## Neurospora crassa Dipeptidyl-peptidase V (NCU03290)

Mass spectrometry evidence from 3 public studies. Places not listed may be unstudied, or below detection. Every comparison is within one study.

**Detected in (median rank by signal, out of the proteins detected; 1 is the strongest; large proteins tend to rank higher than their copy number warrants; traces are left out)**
- mycelium [no. 400 of 3600 (1 study)]
- conidia [no. 810 of 3600 (1 study)]
- cultured cells [no. 1100 of 3200 (2 studies, 630 to 1600)]